hspa8 Heat shock protein family A (Hsp70) member 8 in Xenopus tropicalis

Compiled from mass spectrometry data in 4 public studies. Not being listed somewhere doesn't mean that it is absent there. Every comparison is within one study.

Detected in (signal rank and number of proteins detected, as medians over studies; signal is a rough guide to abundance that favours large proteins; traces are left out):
* embryo [#12 of 1900 (1 study)]
* toe tip with claw [#81 of 2100 (1 study)]
* toe tip [#88 of 2300 (1 study)]
* stratum corneum [#42 of 290 (1 study)]
* back skin [#200 of 2100 (1 study)]

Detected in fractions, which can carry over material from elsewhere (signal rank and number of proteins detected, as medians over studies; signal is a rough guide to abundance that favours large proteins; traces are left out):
* skin, stratum corneum [#40 of 1200 (1 study)]

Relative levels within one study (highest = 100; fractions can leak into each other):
* toe tip with claw 100, toe tip 79, back skin 42

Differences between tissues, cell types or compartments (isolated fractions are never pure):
* Xenopus tropicalis; clawless outer toe tips vs back skin: 1.9-fold higher (n=3)
* Xenopus tropicalis; clawed inner toe tips vs back skin: 2.5-fold higher (n=3)